Title: Caenorhabditis elegans p-GlycoProtein related (pgp-9)

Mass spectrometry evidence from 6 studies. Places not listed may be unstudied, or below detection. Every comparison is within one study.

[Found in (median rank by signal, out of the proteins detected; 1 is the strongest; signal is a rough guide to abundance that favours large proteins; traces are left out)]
young adult | rank 1500 of 5200 (2 studies, 400 to 2600)
intestine | rank 1100 of 2100 (1 study)
whole animal | rank 3200 of 5500 (2 studies, 3100 to 3300)

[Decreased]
whole adult C. elegans worms; day 5 vs day 1 of adulthood, wild type: 2.4-fold (n=4)

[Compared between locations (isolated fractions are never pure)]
Caenorhabditis elegans; gonad vs intestine, single-worm tissue: quantified only in intestine, 1 worm (n=6)
Caenorhabditis elegans; gonad vs intestine, tissue pooled from five worms: quantified only in intestine, 5 worms (n=4)
Caenorhabditis elegans; gonad vs intestine: quantified only in intestine (n=3)